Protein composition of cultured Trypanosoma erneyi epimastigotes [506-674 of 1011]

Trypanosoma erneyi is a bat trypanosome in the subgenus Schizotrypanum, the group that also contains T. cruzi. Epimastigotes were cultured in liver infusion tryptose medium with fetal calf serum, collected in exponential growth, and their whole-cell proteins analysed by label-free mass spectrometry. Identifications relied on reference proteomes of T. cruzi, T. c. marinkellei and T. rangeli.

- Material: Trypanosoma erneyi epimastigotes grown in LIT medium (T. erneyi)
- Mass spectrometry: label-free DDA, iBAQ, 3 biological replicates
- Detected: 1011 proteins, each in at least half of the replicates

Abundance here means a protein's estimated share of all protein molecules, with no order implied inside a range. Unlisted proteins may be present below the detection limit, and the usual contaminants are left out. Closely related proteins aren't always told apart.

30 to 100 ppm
Sterol 14-alpha demethylase (CYP51); Eukaryotic translation initiation factor 6 (EIF6); Exon junction complex core component (Mago); 60S ribosomal protein L19, putative (MOQ_000626); Glycosomal membrane protein, putative (MOQ_001417); Eukaryotic translation initiation factor 3 subunit E (MOQ_001423); Acyl-CoA dehydrogenase, putative (MOQ_001455); Glyceraldehyde-3-phosphate dehydrogenase (MOQ_002044); Eukaryotic translation initiation factor 3 subunit 7-like protein, putative (MOQ_002050); Glutamyl-tRNA synthetase, putative (MOQ_002074); Adenylosuccinate synthetase (MOQ_002357); H/ACA ribonucleoprotein complex subunit (MOQ_002450); Dihydrolipoyl dehydrogenase (MOQ_002745); Serine/threonine-protein phosphatase (MOQ_002771); Oxidoreductase, putative (MOQ_003078); Dynamin, putative,vacuolar sortin protein 1, putative (MOQ_003177); Trypanothione reductase, putative (MOQ_003549); 1,2-Dihydroxy-3-keto-5-methylthiopentene dioxygenase, putative (MOQ_004136); Eukaryotic translation initiation factor 3 subunit, putative (MOQ_004171); Mevalonate-diphosphate decarboxylase, putative (MOQ_004843); ATP synthase F1 subunit gamma protein, putative (MOQ_005336); Glucose-6-phosphate isomerase (MOQ_005695).
NAD/FAD dependent dehydrogenase, putative (MOQ_005813); Dihydroorotate dehydrogenase (fumarate) (MOQ_007170); Protein phosphatase 2C, putative (MOQ_007837); Uncharacterized protein (MOQ_008196); 60S ribosomal protein L13, putative (MOQ_008585); Peptidyl-prolyl cis-trans isomerase (MOQ_009135); Uncharacterized protein (MOQ_009137); Mitochondrial RNA binding protein, putative (MOQ_009375); T-complex protein 1 subunit gamma (MOQ_009429); Chaperone DNAJ protein, putative (MOQ_009726); Surface glycoprotein Tc-85/10 (Q2VYD3); Uncharacterized protein (Q4CZQ6); Elongation factor 2 (Q6IWF6); Eukaryotic translation initiation factor eIF-4E, putative (Tc00.1047053503593.10); Prolyl-tRNA synthetase, putative (Tc00.1047053503939.80); Oligopeptidase B, putative (Tc00.1047053503995.50); T-complex protein 1 subunit gamma (Tc00.1047053504003.60); Uncharacterized protein (Tc00.1047053504105.220); Oligosaccharyl transferase subunit, putative (Tc00.1047053505163.80); Retrotransposon hot spot (RHS) protein, putative (Tc00.1047053505919.80); Kinesin-like protein, putative (Tc00.1047053506155.30); Coatomer subunit epsilon (Tc00.1047053506221.50).
Uncharacterized protein (Tc00.1047053506297.220); V-type proton ATPase subunit G (Tc00.1047053506375.110); RRM domain-containing protein (Tc00.1047053506797.120); Lysophospholipase, putative (Tc00.1047053506797.70); Fatty acyl CoA synthetase 2, putative (Tc00.1047053506829.110); Uncharacterized protein (Tc00.1047053506945.320); Proteasome regulatory non-ATPase subunit 5, putative (Tc00.1047053506977.90); CS domain-containing protein (Tc00.1047053507007.70); Ribosome biogenesis regulatory protein (RRS1), putative (Tc00.1047053507019.30); Histidyl-tRNA synthetase, putative (Tc00.1047053507019.40); Orotidine-5-phosphate decarboxylase/orotate phosphoribosyltransferase, putative (Tc00.1047053507059.60); Double-stranded DNA-binding domain containing protein (Tc00.1047053507077.50); Small nuclear ribonucleoprotein protein, putative (Tc00.1047053507209.10); Adenine phosphoribosyltransferase, putative (Tc00.1047053507519.140); Uncharacterized protein (Tc00.1047053507529.50); Coiled-coil domain-containing protein (Tc00.1047053507663.30); Eukaryotic translation initiation factor 3 subunit 8, putative (Tc00.1047053507723.130); ATPase ASNA1 homolog (Tc00.1047053507763.30); Uncharacterized protein (Tc00.1047053507771.70); Small ubiquitin protein, putative (Tc00.1047053507809.70); Phosphomevalonate kinase-like protein, putative (Tc00.1047053507913.20); Mercaptopyruvate sulfurtransferase, putative (Tc00.1047053508173.40).
RRM domain-containing protein (Tc00.1047053508209.39); Uncharacterized protein (Tc00.1047053508307.150); Nucleoplasmin-like domain-containing protein (Tc00.1047053508543.129); Phosphoribosylpyrophosphate synthetase, putative (Tc00.1047053508717.30); Uncharacterized protein (Tc00.1047053508739.90); P27 protein (Tc00.1047053508823.70); Prefoldin subunit 3 (Tc00.1047053508881.120); Co-chaperone GrpE, putative (Tc00.1047053509045.20); Adenosine kinase, putative (Tc00.1047053509051.40); ATP-binding cassette protein, putative (Tc00.1047053509105.130); 60S ribosomal protein L19, putative (Tc00.1047053509149.40); Retrotransposon hot spot (RHS) protein, putative (Tc00.1047053509219.20); C3H1-type domain-containing protein (Tc00.1047053509229.90); Cytochrome c oxidase VII, putative (Tc00.1047053509233.150); Mevalonate kinase (Tc00.1047053509237.10); Succinate dehydogenase/fumarate reductase N-terminal domain-containing protein (Tc00.1047053509769.60); ADG1-like protein, putative (Tc00.1047053509777.64); Isoleucyl-tRNA synthetase, putative (Tc00.1047053509797.40); Ankyrin/TPR repeat protein (Tc00.1047053509877.40); Mitochondrial import inner membrane translocase subunit TIM50 (Tc00.1047053509937.39); Uncharacterized protein (Tc00.1047053509995.20); Carnitine/choline acetyltransferase, putative (Tc00.1047053509999.90).
Uncharacterized protein (Tc00.1047053510187.140); Choline transporter-like protein (Tc00.1047053510187.210); Uncharacterized protein (Tc00.1047053510421.220); p21 antigen protein, putative (Tc00.1047053510429.50); 3-ketoacyl-CoA thiolase, putative (Tc00.1047053510507.20); Mitochondrial RNA binding protein, putative (Tc00.1047053510509.50); UBL3-like ubiquitin domain-containing protein (Tc00.1047053510519.80); Smr domain-containing protein (Tc00.1047053510595.20); CFAP410 C-terminal domain-containing protein (Tc00.1047053510737.60); Aspartyl-tRNA synthetase, putative (Tc00.1047053510777.20); RuvB-like helicase (Tc00.1047053510877.60); Profilin (Tc00.1047053510911.10); Aminopeptidase (Tc00.1047053511051.70); Thioredoxin domain-containing protein (Tc00.1047053511239.110); Signal recognition particle subunit SRP19 (Tc00.1047053511281.59); Proteasome regulatory non-ATPase subunit, putative (Tc00.1047053511365.70); Chaperone DnaJ protein, putative (Tc00.1047053511367.138); Phosphatase 2C, putative (Tc00.1047053511491.100); ADP-ribosylation factor-like protein, putative (Tc00.1047053511511.170); C-1-tetrahydrofolate synthase, cytoplasmic, putative (Tc00.1047053511517.60); Kinetoplast DNA-associated protein, putative (Tc00.1047053511529.80); Mitochondrial import inner membrane translocase subunit (Tc00.1047053511807.253).
GP-PDE domain-containing protein (Tc00.1047053511901.30); t-SNARE coiled-coil homology domain-containing protein (TCDM_00500); Protein kinase (TCDM_00502); CTP synthase (TCDM_01016); Transmembrane protein (TCDM_01051); Protein MEMO1 (TCDM_01121); Heat shock protein (TCDM_01572); Uncharacterized protein (TCDM_01898); 2-methoxy-6-polyprenyl-1,4-benzoquinol methylase, mitochondrial (TCDM_02223); UDP-galactopyranose mutase (TCDM_02308); RNA-binding protein (TCDM_02310); V-type proton ATPase subunit C (TCDM_02348); Proteasome regulatory ATPase subunit 1 (TCDM_02535); Nucleoside phosphorylase (TCDM_03298); MIF4G domain-containing protein (TCDM_03311); Uncharacterized protein (TCDM_03396); 2-oxoisovalerate dehydrogenase alpha subunit (TCDM_04186); Arginyl-tRNA synthetase (TCDM_04526); Chaperonin containing t-complex protein (TCDM_04540); Serine/threonine-protein phosphatase (TCDM_04570); Dihydrolipoamide acetyltransferase (TCDM_04684); Intraflagellar transport protein 57 (TCDM_04956).
ATP-dependent zinc metallopeptidase (TCDM_05053); Otubain (TCDM_05173); Pumilio/PUF RNA binding protein 2 (TCDM_05259); ABC transporter (TCDM_05370); Trypanothione synthetase (TCDM_05464); Ribonuclease L inhibitor (TCDM_05627); Plasma membrane ATPase (TCDM_05654); Proteasome subunit beta type (TCDM_05877); Dymeclin (TCDM_06190); Heat shock protein HslVU (TCDM_06442); RRM domain-containing protein (TCDM_06646); 2-oxoglutarate dehydrogenase subunit (TCDM_07647); GRAM domain-containing protein (TCDM_07814); Lysine--tRNA ligase (TCDM_08178); Ribonucleoside-diphosphate reductase small chain (TCDM_08240); Rac serine-threonine kinase (TCDM_08305); ATP-dependent RNA helicase FAL1 (TCDM_08391); Nucleoporin (NUP54/57) (TCDM_08570); CCR4 associated factor (TCDM_08618); Alanine racemase (TCDM_08914); Cell division protein kinase 2,cdc2-related protein kinase 1 (TCDM_09017); Uncharacterized protein (TCDM_09214).
Mitogen-activated protein kinase (TCDM_09327); ATP-dependent Clp protease subunit (TCDM_09350); Methylthioribose-1-phosphate isomerase (TCDM_09816); Uncharacterized protein (TCDM_09870); Acetylornithine deacetylase (TCDM_10814); Proteasome regulatory ATPase subunit 2 (TCDM_12527); Saccharopine dehydrogenase (TCDM_13604); Ubiquitin-conjugating enzyme e2 (TCDM_13769); Peptidylprolyl isomerase (TCDM_13909); MIT domain-containing protein (TCDM_13932); Protein tyrosine phosphatase (TCDM_14028); Heat shock protein 20 (TCDM_14195); Valyl-tRNA synthetase (TCDM_14317); Ras-related protein rab-2a (TCDM_14336); CCCH zinc-finger protein (ZFP3).